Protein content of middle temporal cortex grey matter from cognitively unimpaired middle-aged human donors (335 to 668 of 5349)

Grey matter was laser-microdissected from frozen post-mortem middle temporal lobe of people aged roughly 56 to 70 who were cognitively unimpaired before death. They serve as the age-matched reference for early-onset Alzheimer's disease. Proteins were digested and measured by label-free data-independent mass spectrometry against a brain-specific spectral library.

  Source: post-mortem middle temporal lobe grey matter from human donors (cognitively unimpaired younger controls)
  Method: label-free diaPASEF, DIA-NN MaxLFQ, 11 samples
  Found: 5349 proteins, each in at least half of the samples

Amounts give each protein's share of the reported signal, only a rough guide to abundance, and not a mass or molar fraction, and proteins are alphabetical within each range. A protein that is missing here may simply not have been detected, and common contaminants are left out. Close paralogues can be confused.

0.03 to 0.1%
  ABAT (4-aminobutyrate aminotransferase, mitochondrial) [P80404]
  Abeta_GVIAT_MAPTisofoms
  ACOT7 (Cytosolic acyl coenzyme A thioester hydrolase) [O00154]
  ACTN2 (Alpha-actinin-2) [P35609]
  ACTR3 (Actin-related protein 3) [P61158]
  ADD3 (Gamma-adducin) [Q9UEY8]
  ALDH6A1 (Methylmalonate-semialdehyde/malonate-semialdehyde dehydrogenase [acylating], mitochondrial) [Q02252]
  ALG13 (UDP-N-acetylglucosamine transferase subunit ALG13) [Q9NP73]
  ANK2 (Ankyrin-2) [Q01484]
  APMAP (Adipocyte plasma membrane-associated protein) [Q9HDC9]
  APOD (Apolipoprotein D) [P05090]
  APOE (Apolipoprotein E) [P02649]
  APOO (MICOS complex subunit MIC26) [Q9BUR5]
  ARL8B (ADP-ribosylation factor-like protein 8B) [Q9NVJ2]
  ARPC1A (Actin-related protein 2/3 complex subunit 1A) [Q92747]
  ARPC2 (Actin-related protein 2/3 complex subunit 2) [O15144]
  ARPC3 (Actin-related protein 2/3 complex subunit 3) [O15145]
  ATL1 (Atlastin-1) [Q8WXF7]
  ATP2B2 (Plasma membrane calcium-transporting ATPase 2) [Q01814]
  ATP5ME (ATP synthase F(0) complex subunit e, mitochondrial) [P56385]
  ATP5MK (ATP synthase F(0) complex subunit k, mitochondrial) [Q96IX5]
  ATP6V1D (V-type proton ATPase subunit D) [Q9Y5K8]
  BCAP31 (B-cell receptor-associated protein 31) [P51572]
  BCAS1 (Breast carcinoma-amplified sequence 1) [O75363]
  BDH1 (D-beta-hydroxybutyrate dehydrogenase, mitochondrial) [Q02338]
  BIN1 (Myc box-dependent-interacting protein 1) [O00499]
  C1QBP (Complement component 1 Q subcomponent-binding protein, mitochondrial) [Q07021]
  CACNA2D1 (Voltage-dependent calcium channel subunit alpha-2/delta-1) [P54289]
  CADPS (Calcium-dependent secretion activator 1) [Q9ULU8]
  CAMK2D (Isoform of Q13557, calcium/calmodulin-dependent protein kinase) [E9PF82]
  CAMKV (CaM kinase-like vesicle-associated protein) [Q8NCB2]
  CAND1 (Cullin-associated NEDD8-dissociated protein 1) [Q86VP6]
  CANX (Calnexin) [P27824]
  CAP1 (Adenylyl cyclase-associated protein 1) [Q01518]
  CCT2 (T-complex protein 1 subunit beta) [P78371]
  CCT3 (T-complex protein 1 subunit gamma) [P49368]
  CCT4 (T-complex protein 1 subunit delta) [P50991]
  CCT6A (T-complex protein 1 subunit zeta) [P40227]
  CCT6B (T-complex protein 1 subunit zeta-2) [Q92526]
  CCT7 (T-complex protein 1 subunit eta) [Q99832]
  CHCHD3 (Isoform of Q9NX63, Coiled-coil-helix-coiled-coil-helix domain containing 3) [C9JRZ6]
  CLU (Clusterin) [P10909]
  CMPK1 (UMP-CMP kinase) [P30085]
  CNDP2 (Cytosolic non-specific dipeptidase) [Q96KP4]
  COX5B (Cytochrome c oxidase subunit 5B, mitochondrial) [P10606]
  COX7A2L (Cytochrome c oxidase subunit 7A2-like, mitochondrial) [O14548]
  CPNE6 (Copine-6) [O95741]
  CRYM (Ketimine reductase mu-crystallin) [Q14894]
  CSRP1 (Cysteine and glycine-rich protein 1) [P21291]
  CTNNA2 (Catenin alpha-2) [P26232]
  CTNNB1 (Catenin beta-1) [P35222]
  CYB5R3 (NADH-cytochrome b5 reductase 3) [P00387]
  CYCS (Cytochrome c) [P99999]
  CYFIP2 (Cytoplasmic FMR1-interacting protein 2) [Q96F07]
  CYRIA (CYFIP-related Rac1 interactor A) [Q9H0Q0]
  DCLK1 (Serine/threonine-protein kinase DCLK1) [O15075]
  DCTN1 (Dynactin subunit 1) [Q14203]
  DDAH1 (N(G),N(G)-dimethylarginine dimethylaminohydrolase 1) [O94760]
  DLD (Dihydrolipoyl dehydrogenase, mitochondrial) [P09622]
  DLG4 (Isoform of P78352, Discs large MAGUK scaffold protein 4) [A0A3B3ISQ5]
  DNAJC5 (DnaJ homolog subfamily C member 5) [Q9H3Z4]
  DNAJC6 (Auxilin) [O75061]
  DNM3 (Dynamin-3) [Q9UQ16]
  EEF1G (Elongation factor 1-gamma) [P26641]
  EIF4A2 (Eukaryotic initiation factor 4A-II) [Q14240]
  EPPK1 (Epiplakin) [P58107]
  FAM162A (Protein FAM162A) [Q96A26]
  FARSB (Phenylalanine--tRNA ligase beta subunit) [Q9NSD9]
  FSCN1 (Fascin) [Q16658]
  FTL (Ferritin light chain) [P02792]
  GDAP1 (Ganglioside-induced differentiation-associated protein 1) [Q8TB36]
  GET3 (ATPase GET3) [O43681]
  GNAS (Guanine nucleotide-binding protein G(s) subunit alpha isoforms XLas) [Q5JWF2]
  GNAZ (Guanine nucleotide-binding protein G(z) subunit alpha) [P19086]
  GNG2 (Guanine nucleotide-binding protein G(I)/G(S)/G(O) subunit gamma-2) [P59768]
  GNG3 (Guanine nucleotide-binding protein G(I)/G(S)/G(O) subunit gamma-3) [P63215]
  GSN (Gelsolin) [P06396]
  GSTO1 (Glutathione S-transferase omega-1) [P78417]
  HADHB (Trifunctional enzyme subunit beta, mitochondrial) [P55084]
  HAPLN1 (Hyaluronan and proteoglycan link protein 1) [P10915]
  HAPLN2 (Hyaluronan and proteoglycan link protein 2) [Q9GZV7]
  HEPACAM (Hepatic and glial cell adhesion molecule) [Q14CZ8]
  HNRNPA1 (Heterogeneous nuclear ribonucleoprotein A1) [P09651]
  HNRNPA3 (Heterogeneous nuclear ribonucleoprotein A3) [P51991]
  HNRNPDL (Heterogeneous nuclear ribonucleoprotein D-like) [O14979]
  HNRNPH2 (Heterogeneous nuclear ribonucleoprotein H2) [P55795]
  HNRNPK (Heterogeneous nuclear ribonucleoprotein K) [P61978]
  HNRNPU (Heterogeneous nuclear ribonucleoprotein U) [Q00839]
  HPCA (Neuron-specific calcium-binding protein hippocalcin) [P84074]
  HSP90B1 (Endoplasmin) [P14625]
  HSPA5 (Endoplasmic reticulum chaperone BiP) [P11021]
  HSPB1 (Heat shock protein beta-1) [P04792]
  HSPE1 (10 kDa heat shock protein, mitochondrial) [P61604]
  HSPH1 (Heat shock protein 105 kDa) [Q92598]
  IDH3A (Isocitrate dehydrogenase [NAD] subunit alpha, mitochondrial) [P50213]
  IDH3B (Isocitrate dehydrogenase [NAD] subunit beta, mitochondrial) [O43837]
  IDH3G (Isocitrate dehydrogenase [NAD] subunit gamma, mitochondrial) [P51553]
  KBTBD11 (Kelch repeat and BTB domain-containing protein 11) [O94819]
  KPNB1 (Importin subunit beta-1) [Q14974]
  KRAS (GTPase KRas) [P01116]
  L1CAM (Neural cell adhesion molecule L1) [P32004]
  LETM1 (Mitochondrial proton/calcium exchanger protein) [O95202]
  LGALS1 (Galectin-1) [P09382]
  MAOA (Amine oxidase [flavin-containing] A) [P21397]
  MAOB (Amine oxidase [flavin-containing] B) [P27338]
  MAP1A (Isoform of P78559, Microtubule associated protein 1A) [E9PGC8]
  MAP6 (Microtubule-associated protein 6) [Q96JE9]
  MAPRE1 (Microtubule-associated protein RP/EB family member 1) [Q15691]
  MAPRE2 (Microtubule-associated protein RP/EB family member 2) [Q15555]
  MARCKS (Myristoylated alanine-rich C-kinase substrate) [P29966]
  ME3 (NADP-dependent malic enzyme, mitochondrial) [Q16798]
  MT-ND1 (NADH-ubiquinone oxidoreductase chain 1) [P03886]
  MTCH1 (Mitochondrial carrier homolog 1) [Q9NZJ7]
  MYADM (Myeloid-associated differentiation marker) [Q96S97]
  MYL6 (Isoform of P60660, Myosin light chain 6) [G8JLA2]
  MYLK (Myosin light chain kinase, smooth muscle) [Q15746]
  NAP1L1 (Isoform of P55209, Nucleosome assembly protein 1 like 1) [B7Z9C2]
  NAPA (Alpha-soluble NSF attachment protein) [P54920]
  NAPG (Gamma-soluble NSF attachment protein) [Q99747]
  NCALD (Neurocalcin-delta) [P61601]
  NCAM2 (Neural cell adhesion molecule 2) [O15394]
  NCAN (Neurocan core protein) [O14594]
  NCEH1 (Neutral cholesterol ester hydrolase 1) [Q6PIU2]
  NDRG4 (Protein NDRG4) [Q9ULP0]
  NDUFA10 (NADH dehydrogenase [ubiquinone] 1 alpha subcomplex subunit 10, mitochondrial) [O95299]
  NDUFA11 (NADH dehydrogenase [ubiquinone] 1 alpha subcomplex subunit 11) [Q86Y39]
  NDUFA12 (NADH dehydrogenase [ubiquinone] 1 alpha subcomplex subunit 12) [Q9UI09]
  NDUFA2 (NADH dehydrogenase [ubiquinone] 1 alpha subcomplex subunit 2) [O43678]
  NDUFA9 (NADH dehydrogenase [ubiquinone] 1 alpha subcomplex subunit 9, mitochondrial) [Q16795]
  NDUFB3 (NADH dehydrogenase [ubiquinone] 1 beta subcomplex subunit 3) [O43676]
  NDUFB8 (NADH dehydrogenase [ubiquinone] 1 beta subcomplex subunit 8, mitochondrial) [O95169]
  NDUFS7 (NADH dehydrogenase [ubiquinone] iron-sulfur protein 7, mitochondrial) [O75251]
  NDUFS8 (NADH dehydrogenase [ubiquinone] iron-sulfur protein 8, mitochondrial) [O00217]
  NDUFV1 (NADH dehydrogenase [ubiquinone] flavoprotein 1, mitochondrial) [P49821]
  NNT (NAD(P) transhydrogenase, mitochondrial) [Q13423]
  NPEPPS (Puromycin-sensitive aminopeptidase) [P55786]
  NPTX1 (Neuronal pentraxin-1) [Q15818]
  OMG (Oligodendrocyte-myelin glycoprotein) [P23515]
  OPA1 (Dynamin-like GTPase OPA1, mitochondrial) [O60313]
  OXCT1 (Succinyl-CoA:3-ketoacid coenzyme A transferase 1, mitochondrial) [P55809]
  PAFAH1B2 (Platelet-activating factor acetylhydrolase IB subunit alpha2) [P68402]
  PAFAH1B3 (Platelet-activating factor acetylhydrolase IB subunit alpha1) [Q15102]
  PAK1 (Serine/threonine-protein kinase PAK 1) [Q13153]
  PCBP1 (Poly(rC)-binding protein 1) [Q15365]
  PCBP2 (Poly(rC)-binding protein 2) [Q15366]
  PCSK1N (ProSAAS) [Q9UHG2]
  PFKL (ATP-dependent 6-phosphofructokinase, liver type) [P17858]
  PFN1 (Profilin-1) [P07737]
  PGAM1 (Phosphoglycerate mutase 1) [P18669]
  PGRMC1 (Membrane-associated progesterone receptor component 1) [O00264]
  PHF24 (PHD finger protein 24) [Q9UPV7]
  PHLPP1 (PH domain leucine-rich repeat-containing protein phosphatase 1) [O60346]
  PIN1 (Peptidyl-prolyl cis-trans isomerase NIMA-interacting 1) [Q13526]
  PLEC (Plectin) [Q15149]
  POR (NADPH--cytochrome P450 reductase) [P16435]
  PPP2CB (Serine/threonine-protein phosphatase 2A catalytic subunit beta isoform) [P62714]
  PPP3CC (Serine/threonine-protein phosphatase 2B catalytic subunit gamma isoform) [P48454]
  PPP3R1 (Calcineurin subunit B type 1) [P63098]
  PPT1 (Palmitoyl-protein thioesterase 1) [P50897]
  PRKACA (cAMP-dependent protein kinase catalytic subunit alpha) [P17612]
  PRKACB (cAMP-dependent protein kinase catalytic subunit beta) [P22694]
  PRKAR2B (cAMP-dependent protein kinase type II-beta regulatory subunit) [P31323]
  PRXL2A (Peroxiredoxin-like 2A) [Q9BRX8]
  PSAP (Prosaposin) [P07602]
  PSAT1 (Phosphoserine aminotransferase) [Q9Y617]
  PSD3 (Isoform of Q9NYI0, Pleckstrin and Sec7 domain containing 3) [B4DKF8]
  PTPA (Serine/threonine-protein phosphatase 2A activator) [Q15257]
  RAB10 (Ras-related protein Rab-10) [P61026]
  RAB11B (Ras-related protein Rab-11B) [Q15907]
  RAB14 (Ras-related protein Rab-14) [P61106]
  RAB15 (Ras-related protein Rab-15) [P59190]
  RAB3C (Ras-related protein Rab-3C) [Q96E17]
  RAP1A (Ras-related protein Rap-1A) [P62834]
  RAP1GDS1 (Rap1 GTPase-GDP dissociation stimulator 1) [P52306]
  RBFOX1 (RNA binding protein fox-1 homolog 1) [Q9NWB1]
  REEP5 (Receptor expression-enhancing protein 5) [Q00765]
  RHOA (Transforming protein RhoA) [P61586]
  RHOB (Rho-related GTP-binding protein RhoB) [P62745]
  RPH3A (Rabphilin-3A) [Q9Y2J0]
  RPS16 (Small ribosomal subunit protein uS9) [P62249]
  RPS8 (Small ribosomal subunit protein eS8) [P62241]
  RTN4 (Reticulon-4) [Q9NQC3]
  RUFY3 (Protein RUFY3) [Q7L099]
  SAR1A (Small COPII coat GTPase SAR1A) [Q9NR31]
  SDHA (Succinate dehydrogenase [ubiquinone] flavoprotein subunit, mitochondrial) [P31040]
  SDHB (Succinate dehydrogenase [ubiquinone] iron-sulfur subunit, mitochondrial) [P21912]
  SFXN3 (Sideroflexin-3) [Q9BWM7]
  SH3GLB2 (Endophilin-B2) [Q9NR46]
  SIRT2 (NAD-dependent protein deacetylase sirtuin-2) [Q8IXJ6]
  SKP1 (S-phase kinase-associated protein 1) [P63208]
  SLC12A5 (Solute carrier family 12 member 5) [Q9H2X9]
  SLC2A3 (Solute carrier family 2, facilitated glucose transporter member 3) [P11169]
  SLC4A4 (Electrogenic sodium bicarbonate cotransporter 1) [Q9Y6R1]
  SLC6A1 (Isoform of P30531, Transporter) [A0A8V8TMZ9]
  SLC6A17 (Sodium-dependent neutral amino acid transporter SLC6A17) [Q9H1V8]
  SLC8A2 (Sodium/calcium exchanger 2) [Q9UPR5]
  SPTBN1 (Spectrin beta chain, non-erythrocytic 1) [Q01082]
  ST13 (Hsc70-interacting protein) [P50502]
  SUCLG1 (Succinate--CoA ligase [ADP/GDP-forming] subunit alpha, mitochondrial) [P53597]
  SVIP (Small VCP/p97-interacting protein) [Q8NHG7]
  SYNJ1 (Synaptojanin-1) [O43426]
  SYNPO (Synaptopodin) [Q8N3V7]
  TCP1 (T-complex protein 1 subunit alpha) [P17987]
  TLN2 (Talin-2) [Q9Y4G6]
  TOM1L2 (TOM1-like protein 2) [Q6ZVM7]
  TOMM70 (Mitochondrial import receptor subunit TOM70) [O94826]
  TUBA8 (Isoform of Q9NY65, Tubulin alpha chain) [C9J2C0]
  UGP2 (UTP--glucose-1-phosphate uridylyltransferase) [Q16851]
  UQCRFS1 (Cytochrome b-c1 complex subunit Rieske, mitochondrial) [P47985]
  USP5 (Ubiquitin carboxyl-terminal hydrolase 5) [P45974]
  VAPA (Vesicle-associated membrane protein-associated protein A) [Q9P0L0]
  WDR1 (WD repeat-containing protein 1) [O75083]

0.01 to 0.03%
  AARS1 (Alanine--tRNA ligase, cytoplasmic) [P49588]
  ABI2 (Isoform of Q9NYB9, Abl interactor 2) [E9PEZ7]
  ACTN4 (Alpha-actinin-4) [O43707]
  AGK (Acylglycerol kinase, mitochondrial) [Q53H12]
  AHCYL1 (S-adenosylhomocysteine hydrolase-like protein 1) [O43865]
  AK5 (Adenylate kinase isoenzyme 5) [Q9Y6K8]
  ALB (Albumin) [P02768]
  ALDH1L1 (Cytosolic 10-formyltetrahydrofolate dehydrogenase) [O75891]
  ALDH9A1 (4-trimethylaminobutyraldehyde dehydrogenase) [P49189]
  ARF4 (ADP-ribosylation factor 4) [P18085]
  ARHGAP1 (Rho GTPase-activating protein 1) [Q07960]
  ARHGDIA (Rho GDP-dissociation inhibitor 1) [P52565]
  ARL6IP5 (PRA1 family protein 3) [O75915]
  ARPC5L (Actin-related protein 2/3 complex subunit 5-like protein) [Q9BPX5]
  ASAH1 (Acid ceramidase) [Q13510]
  ATP5F1E (ATP synthase F(1) complex subunit epsilon, mitochondrial) [P56381]
  ATP6V1G2 (V-type proton ATPase subunit G 2) [O95670]
  ATP8A1 (Phospholipid-transporting ATPase IA) [Q9Y2Q0]
  ATXN10 (Ataxin-10) [Q9UBB4]
  CADM1 (Cell adhesion molecule 1) [Q9BY67]
  CADM4 (Cell adhesion molecule 4) [Q8NFZ8]
  CAMK1 (Calcium/calmodulin-dependent protein kinase type 1) [Q14012]
  CDC42 (Cell division control protein 42 homolog) [P60953]
  CDK5 (Cyclin-dependent kinase 5) [Q00535]
  CHMP2A (Charged multivesicular body protein 2a) [O43633]
  CHMP5 (Charged multivesicular body protein 5) [Q9NZZ3]
  CLTB (Clathrin light chain B) [P09497]
  CNRIP1 (CB1 cannabinoid receptor-interacting protein 1) [Q96F85]
  CORO2B (Coronin-2B) [Q9UQ03]
  CPLX2 (Complexin-2) [Q6PUV4]
  CROCC (Rootletin) [Q5TZA2]
  CYB5B (Cytochrome b5 type B) [O43169]
  CYRIB (Isoform of Q9NUQ9, CYFIP related Rac1 interactor B) [A0A8V8TMP7]
  DCTN2 (Dynactin subunit 2) [Q13561]
  DMTN (Dematin) [Q08495]
  DMXL2 (DmX-like protein 2) [Q8TDJ6]
  DYNC1LI2 (Cytoplasmic dynein 1 light intermediate chain 2) [O43237]
  EEF2 (Elongation factor 2) [P13639]
  EIF2S1 (Eukaryotic translation initiation factor 2 subunit 1) [P05198]
  EPHX1 (Epoxide hydrolase 1) [P07099]
  ETFDH (Electron transfer flavoprotein-ubiquinone oxidoreductase, mitochondrial) [Q16134]
  EZR (Ezrin) [P15311]
  FARSA (Phenylalanine--tRNA ligase alpha subunit) [Q9Y285]
  FLOT2 (Flotillin-2) [Q14254]
  FXYD6 (FXYD domain-containing ion transport regulator 6) [Q9H0Q3]
  GABRA1 (Gamma-aminobutyric acid receptor subunit alpha-1) [P14867]
  GJA1 (Gap junction alpha-1 protein) [P17302]
  GMFB (Glia maturation factor beta) [P60983]
  GPD1L (Glycerol-3-phosphate dehydrogenase 1-like protein) [Q8N335]
  GPD2 (Glycerol-3-phosphate dehydrogenase, mitochondrial) [P43304]
  GSTP1 (Glutathione S-transferase P) [P09211]
  HADHA (Trifunctional enzyme subunit alpha, mitochondrial) [P40939]
  HSPA4 (Heat shock 70 kDa protein 4) [P34932]
  IQSEC2 (IQ motif and SEC7 domain-containing protein 2) [Q5JU85]
  KCNAB2 (Voltage-gated potassium channel subunit beta-2) [Q13303]
  KCTD12 (BTB/POZ domain-containing protein KCTD12) [Q96CX2]
  KIAA0513 (Uncharacterized protein KIAA0513) [O60268]
  KIF5C (Kinesin heavy chain isoform 5C) [O60282]
  LIN7C (Protein lin-7 homolog C) [Q9NUP9]
  LMNB2 (Lamin-B2) [Q03252]
  MACROH2A1 (Core histone macro-H2A.1) [O75367]
  MICOS13 (MICOS complex subunit MIC13) [Q5XKP0]
  MOBP (Myelin-associated oligodendrocyte basic protein) [Q13875]
  MPC2 (Mitochondrial pyruvate carrier 2) [O95563]
  MT-ND4 (NADH-ubiquinone oxidoreductase chain 4) [P03905]
  MYH10 (Myosin-10) [P35580]
  MYO5A (Unconventional myosin-Va) [Q9Y4I1]
  NBEA (Neurobeachin) [Q8NFP9]
  NCKAP1 (Nck-associated protein 1) [Q9Y2A7]
  NDRG1 (Protein NDRG1) [Q92597]
  NDUFA8 (NADH dehydrogenase [ubiquinone] 1 alpha subcomplex subunit 8) [P51970]
  NDUFB1 (NADH dehydrogenase [ubiquinone] 1 beta subcomplex subunit 1) [O75438]
  NDUFB5 (NADH dehydrogenase [ubiquinone] 1 beta subcomplex subunit 5, mitochondrial) [O43674]
  NDUFC2 (NADH dehydrogenase [ubiquinone] 1 subunit C2) [O95298]
  NECTIN1 (Nectin-1) [Q15223]
  OGDH (Isoform of Q02218, oxoglutarate dehydrogenase (succinyl-transferring)) [E9PCR7]
  OXR1 (Oxidation resistance protein 1) [Q8N573]
  P4HB (Protein disulfide-isomerase) [P07237]
  PAFAH1B1 (Platelet-activating factor acetylhydrolase IB subunit beta) [P43034]
  PDHX (Pyruvate dehydrogenase protein X component, mitochondrial) [O00330]
  PGM2L1 (Glucose 1,6-bisphosphate synthase) [Q6PCE3]
  PIP5K1C (Isoform of O60331, Phosphatidylinositol-4-phosphate 5-kinase type 1 gamma) [A0A7P0T808]
  PKP4 (Plakophilin-4) [Q99569]
  PLCB1 (1-phosphatidylinositol 4,5-bisphosphate phosphodiesterase beta-1) [Q9NQ66]
  PPP1CB (Isoform of P62140, Serine/threonine-protein phosphatase) [A0A8V8TRH9]
  PPP2R5D (Serine/threonine-protein phosphatase 2A 56 kDa regulatory subunit delta isoform) [Q14738]
  PRKCB (Protein kinase C beta type) [P05771]
  PRKCG (Protein kinase C gamma type) [P05129]
  PRMT9 (Protein arginine N-methyltransferase 9) [Q6P2P2]
  PSMD5 (26S proteasome non-ATPase regulatory subunit 5) [Q16401]
  RAB4A (Ras-related protein Rab-4A) [P20338]
  RAB5B (Ras-related protein Rab-5B) [P61020]
  RAB6B (Ras-related protein Rab-6B) [Q9NRW1]
  RAN (GTP-binding nuclear protein Ran) [P62826]
  RPL11 (Large ribosomal subunit protein uL5) [P62913]
  RPL22 (Large ribosomal subunit protein eL22) [P35268]
  RPL23A (Large ribosomal subunit protein uL23) [P62750]
  RPLP0 (Large ribosomal subunit protein uL10) [P05388]
  RPS3 (Small ribosomal subunit protein uS3) [P23396]
  RPS4X (Small ribosomal subunit protein eS4, X isoform) [P62701]
  RPS9 (Small ribosomal subunit protein uS4) [P46781]
  SCCPDH (Saccharopine dehydrogenase-like oxidoreductase) [Q8NBX0]
  SEPTIN2 (Septin-2) [Q15019]
  SEPTIN4 (Septin-4) [O43236]
  SEPTIN6 (Septin-6) [Q14141]
  SERPINA1 (Alpha-1-antitrypsin) [P01009]
  SH3GL3 (Endophilin-A3) [Q99963]
  SH3GLB1 (Endophilin-B1) [Q9Y371]
  SLC1A4 (Neutral amino acid transporter A) [P43007]
  SLC30A3 (Probable proton-coupled zinc antiporter SLC30A3) [Q99726]
  SOD2 (Superoxide dismutase [Mn], mitochondrial) [P04179]
  SRCIN1 (SRC kinase signaling inhibitor 1) [Q9C0H9]
  SSBP1 (Single-stranded DNA-binding protein, mitochondrial) [Q04837]
  SYN3 (Synapsin-3) [O14994]
  SYT5 (Synaptotagmin-5) [O00445]
  TPP1 (Tripeptidyl-peptidase 1) [O14773]
  TPP2 (Tripeptidyl-peptidase 2) [P29144]
  USP14 (Ubiquitin carboxyl-terminal hydrolase 14) [P54578]
  VAPB (Vesicle-associated membrane protein-associated protein B/C) [O95292]
  VPS26B (Vacuolar protein sorting-associated protein 26B) [Q4G0F5]
  WNK2 (Serine/threonine-protein kinase WNK2) [Q9Y3S1]
  XRCC5 (X-ray repair cross-complementing protein 5) [P13010]